## Cops2 – COP9 signalosome complex subunit 2, Mus musculus (entries 1 to 199 of 399)

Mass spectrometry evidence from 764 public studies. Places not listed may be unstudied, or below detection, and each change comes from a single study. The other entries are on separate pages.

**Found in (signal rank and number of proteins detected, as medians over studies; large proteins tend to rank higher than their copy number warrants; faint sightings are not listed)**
  primary neurons — #180 of 9200 (1 study)
  mini-oocytes — #140 of 6000 (1 study)
  full-grown oocytes — #220 of 3200 (2 studies, 200 to 250)
  MII oocytes — #290 of 3800 (4 studies, 240 to 690)
  cultured hippocampal neurons — #310 of 4400 (1 study)
  embryonic cerebral cortex — #380 of 6200 (2 studies, 350 to 400)
  spermatocytes — #410 of 7000 (1 study)
  2-cell embryo — #240 of 1800 (2 studies, 210 to 280)
  MH22a cells — #480 of 6300 (1 study)
  oocytes and preimplantation embryos — #320 of 2600 (1 study)
  germinal vesicle oocytes — #400 of 3800 (2 studies, 320 to 490)
  embryo head — #580 of 7400 (1 study)
  1-cell embryo — #300 of 2000 (2 studies, 240 to 360)
  E0771 cells — #520 of 6000 (1 study)
  oocytes — #360 of 2800 (6 studies, 220 to 720)
  8-cell embryo — #300 of 1900 (4 studies, 210 to 630)
  midbrain — #490 of 5100 (1 study)
  4-cell embryo — #290 of 1700 (4 studies, 210 to 670)
  late 2-cell embryo — #500 of 5200 (2 studies, 290 to 720)
  cortical astrocytes — #560 of 6500 (1 study)
  N9 microglia — #580 of 6300 (1 study)
  pluripotent stem cells — #620 of 7000 (1 study)
  late 1-cell embryo — #550 of 5200 (2 studies, 340 to 760)
  morula — #370 of 2400 (4 studies, 300 to 750)
  NSC-34 cells — #600 of 6300 (1 study)
  metaphase II oocytes — #310 of 1600 (1 study)
  lens fiber cells — #380 of 2300 (1 study)
  LM3 cells — #620 of 5800 (1 study)
  B16 cells — #610 of 5600 (1 study)
  peripheral nerve — #450 of 2900 (1 study)
  somites — #730 of 7500 (1 study)
  anterior presomitic mesoderm — #730 of 7500 (1 study)
  corpus callosum — #620 of 5100 (2 studies, 420 to 830)
  spinal cord neural stem cells — #660 of 5400 (1 study)
  tail tendon — #440 of 2300 (1 study)
  lens — #520 of 3100 (2 studies, 400 to 630)
  lung fibroblasts — #800 of 7100 (1 study)
  rectus femoris muscle — #500 of 2700 (1 study)
  embryo — #720 of 5400 (2 studies, 450 to 980)
  small cell lung cancer cells — #740 of 5700 (1 study)
  posterior presomitic mesoderm — #850 of 7400 (1 study)
  retinal progenitor cells — #680 of 4700 (1 study)
  iKras PDAC cells — #720 of 5100 (1 study)
  spermatogonia — #770 of 5900 (2 studies, 580 to 970)
  podocytes — #760 of 5500 (2 studies, 580 to 930)
  muscle satellite cells — #530 of 2700 (1 study)
  round spermatids — #820 of 6100 (2 studies, 600 to 1000)
  immortalized macrophages — #740 of 4900 (1 study)
  bone marrow inflammatory monocytes — #860 of 6700 (1 study)
  CLU177 cells — #680 of 4100 (1 study)
  head — #820 of 5800 (1 study)
  brainstem — #760 of 5000 (2 studies, 360 to 1200)
  spinal cord macrophages — #1000 of 8400 (1 study)
  pericytes — #770 of 5000 (1 study)
  glomeruli — #1100 of 9700 (1 study)
  KPK cells — #660 of 3700 (1 study)
  NIH-3T3 cells — #720 of 4300 (9 studies, middle half 660 to 1100)
  spinal cord stem cell cultures — #780 of 4900 (1 study)
  cardiomyocytes — #830 of 5500 (3 studies, 720 to 2700)
  cortical neurons (Mus musculus with West Nile virus) — #780 of 4800 (1 study)
  MPC3 cells — #570 of 2500 (1 study)
  blood progenitor cells — #1000 of 8300 (1 study)
  prefrontal cortex — #860 of 5600 (4 studies, 630 to 1900)
  muscle — #670 of 3500 (3 studies, 580 to 730)
  tenocytes — #910 of 6200 (1 study)
  forebrain excitatory neurons — #800 of 4700 (1 study)
  neural retina — #930 of 6200 (2 studies, 770 to 1100)
  Th2 cells — #1000 of 7200 (2 studies, 940 to 1100)
  testis — #860 of 5200 (9 studies, middle half 690 to 1100)
  inhibitory forebrain neurons — #740 of 3800 (1 study)
  gastrocnemius muscle — #710 of 3400 (5 studies, 620 to 1300)
  diaphragm — #960 of 6100 (1 study)
  forebrain — #840 of 4700 (2 studies, 700 to 980)
  LLC cells — #910 of 5500 (1 study)
  B16-F10 cells — #1100 of 7400 (1 study)
  ventral tegmental area — #710 of 3200 (1 study)
  hippocampal neurons — #1100 of 7300 (2 studies, 690 to 1500)
  gastruloids — #890 of 5000 (1 study)
  hippocampus — #840 of 4200 (44 studies, middle half 670 to 1100)
  skin fibroblasts — #960 of 5400 (1 study)
  Ba/F3 cells — #920 of 4900 (3 studies, 920 to 960)
  mammary tumor cells — #680 of 2700 (1 study)
  pancreatic cancer organoids — #940 of 5100 (1 study)
  activated B cells — #1200 of 7800 (2 studies, 1000 to 1300)
  neural stem cells — #840 of 4000 (3 studies, 680 to 950)
  hippocampal graft (Homo sapiens with Mus musculus) — #1200 of 7600 (1 study)
  bEnd.3 cells — #990 of 5300 (2 studies, 650 to 1300)
  BV-2 cells — #1100 of 6000 (5 studies, 880 to 1700)
  nucleus pulposus — #890 of 4300 (1 study)
  lung tumor-derived cells — #580 of 1800 (1 study)
  primary myoblasts — #980 of 5000 (2 studies, 690 to 1300)
  olfactory bulb — #830 of 3600 (3 studies, 530 to 1400)
  lymph node T cells — #1200 of 7000 (1 study)
  embryonic stem cells — #980 of 4900 (26 studies, middle half 790 to 1300)
  cultured microglia — #1200 of 7000 (1 study)
  striatum — #980 of 4900 (10 studies, middle half 830 to 1000)
  MutuDC cells — #1100 of 6400 (1 study)
  dorsal root ganglion — #1200 of 7900 (3 studies, 1100 to 1800)
  lung tumor — #990 of 5000 (2 studies, 760 to 1200)
  C2C12 cells — #1100 of 6100 (2 studies, 960 to 1200)
  Pfa1 cells — #900 of 4100 (1 study)
  marginal zone B cells — #1000 of 4900 (1 study)
  splenic marginal zone B cells — #1000 of 4900 (1 study)
  hippocampal CA pyramidal cell layer — #870 of 3800 (1 study)
  frontal cortex — #930 of 4200 (3 studies, 560 to 1200)
  Hoxb8 progenitor cells — #990 of 4800 (1 study)
  thalamus — #1000 of 5200 (2 studies, 940 to 1100)
  heart infarct border zone — #770 of 2900 (1 study)
  IMG microglial cells — #1300 of 7700 (2 studies, 1000 to 1500)
  TtT/GF cells — #640 of 2000 (1 study)
  soleus muscle — #980 of 4500 (6 studies, 620 to 1600)
  fibroblasts — #1200 of 6400 (2 studies, 880 to 1500)
  MIN6 cells — #1100 of 5600 (2 studies, 760 to 1400)
  cerebral cortex — #990 of 4500 (15 studies, middle half 880 to 1100)
  quadriceps muscle — #820 of 3100 (3 studies, 700 to 950)
  brain — #980 of 4400 (45 studies, middle half 770 to 1300)
  pancreatic islets — #1100 of 5700 (6 studies, 870 to 1500)
  cortico-hippocampal neurons — #920 of 3800 (1 study)
  astrocytes — #1200 of 6800 (2 studies, 860 to 1600)
  cortical neurons — #1100 of 5200 (8 studies, middle half 1000 to 1200)
  sciatic nerve — #1100 of 5500 (6 studies, 420 to 1800)
  CGR8 cells — #1200 of 6000 (1 study)
  activated splenocytes — #1100 of 5000 (1 study)
  preosteoclasts — #1100 of 5600 (1 study)
  cortex — #770 of 2500 (5 studies, 480 to 1000)
  dentate gyrus granule cell layer — #940 of 3700 (1 study)
  KP-1 cells — #920 of 3600 (1 study)
  calvarial osteoblasts — #1100 of 4800 (1 study)
  hypothalamus — #960 of 3900 (9 studies, middle half 670 to 1100)
  Hoxb8-derived macrophages — #1100 of 5100 (2 studies, 780 to 1400)
  tendon — #940 of 3600 (1 study)
  Hepa 1-6 cells — #1200 of 6100 (2 studies, 440 to 2000)
  pre-B cells — #860 of 3000 (2 studies, 840 to 870)
  right atrium — #1200 of 5500 (2 studies, 990 to 1300)
  forearm bone — #1300 of 6400 (1 study)
  neocortex — #1100 of 5100 (1 study)
  natural killer cells — #1100 of 4600 (2 studies, 810 to 1300)
  suprachiasmatic nucleus — #610 of 1500 (1 study)
  retina — #1100 of 4400 (13 studies, middle half 850 to 1100)
  heart left ventricle — #1000 of 4200 (5 studies, 910 to 1600)
  neuroblastoma tumor — #1500 of 8200 (2 studies, 930 to 2000)
  hematopoietic progenitor cells — #1300 of 6600 (1 study)
  liver sinusoidal endothelial cells — #1300 of 6500 (1 study)
  spleen — #1300 of 6300 (12 studies, middle half 1100 to 1400)
  muscle stem cells — #1200 of 5900 (2 studies)
  CD8+ T cells — #1300 of 6500 (15 studies, middle half 1100 to 1700)
  lung adenocarcinoma cells — #1200 of 5500 (1 study)
  skeletal muscle — #930 of 3300 (15 studies, middle half 810 to 1100)
  cerebellum — #1100 of 4500 (10 studies, middle half 900 to 1300)
  embryonic fibroblasts — #1100 of 4800 (26 studies, middle half 900 to 1300)
  cortical cultures — #1100 of 4200 (1 study)
  NCU10K cells — #980 of 3600 (1 study)
  neural progenitor cells — #790 of 2400 (3 studies, 650 to 1200)
  kidney medullary cells — #1100 of 4200 (1 study)
  preCFU-E bone marrow progenitors — #1100 of 4400 (1 study)
  left atrium — #1200 of 5300 (2 studies, 970 to 1400)
  blastocyst — #1100 of 4200 (5 studies, 680 to 2500)
  cytotoxic T cells — #1300 of 6600 (5 studies, 1300 to 1700)
  thymus — #1500 of 7800 (3 studies, 860 to 1800)
  pancreatic cancer cells — #1400 of 7100 (1 study)
  cone photoreceptors — #560 of 1100 (1 study)
  cortical cultures (Mus musculus with Human alphaherpesvirus 1) — #1100 of 4100 (1 study)
  Neuro-2a cells — #1400 of 6900 (3 studies, 610 to 1700)
  microglia — #1300 of 5600 (10 studies, middle half 940 to 1500)
  mIMCD-3 cells — #1200 of 5100 (2 studies, 1000 to 1400)
  preMegE bone marrow progenitors — #1100 of 4200 (1 study)
  kidney glomerulus — #1600 of 8800 (1 study)
  T cells — #1300 of 6100 (3 studies, 770 to 1700)
  extensor digitorum longus muscle — #1000 of 3400 (2 studies, 890 to 1100)
  spleen T cells — #1000 of 3300 (1 study)
  triceps brachii muscle — #790 of 2000 (1 study)
  calvaria — #1200 of 4600 (1 study)
  rod photoreceptors — #570 of 1100 (1 study)
  AML cells — #1300 of 5600 (1 study)
  gonadal white adipocytes — #1500 of 7600 (1 study)
  pancreas — #1500 of 7000 (3 studies, 1400 to 1500)
  reprogrammed hepatocytes — #1100 of 3800 (1 study)
  Pfa1 embryonic fibroblasts — #780 of 1900 (1 study)
  B cells — #1400 of 6000 (3 studies)
  right ventricle — #1200 of 4800 (4 studies, 950 to 1700)
  spinal cord — #1000 of 3300 (5 studies, 540 to 1200)
  colon (Mus musculus with Citrobacter rodentium) — #1200 of 4700 (1 study)
  glomerular endothelial cells — #1100 of 4000 (1 study)
  dentate gyrus — #1200 of 4700 (1 study)
  epididymal white adipose tissue — #1300 of 5500 (4 studies, 860 to 1800)
  C2C12 myoblasts — #740 of 1700 (1 study)
  ovary — #1500 of 6900 (2 studies, 1400 to 1600)
  pelvis — #1400 of 6100 (1 study)
  forepaw — #1100 of 3500 (1 study)
  bone marrow pro/pre-B cells — #1200 of 4200 (1 study)
  cardiac outflow tract — #1400 of 6200 (1 study)
  activated T cells — #880 of 2300 (1 study)
  bone marrow-derived macrophages — #1400 of 5600 (10 studies, middle half 1100 to 1800)
  CD4+ T cells — #1500 of 6600 (8 studies, middle half 1200 to 1700)
  femur — #1500 of 6200 (1 study)
  adipose tissue — #1500 of 6500 (1 study)
  pancreatic epithelial cells — #1400 of 5400 (1 study)
  brown adipose tissue — #1300 of 4600 (9 studies, middle half 1200 to 1500)
  cardiac endothelial cells — #870 of 2100 (1 study)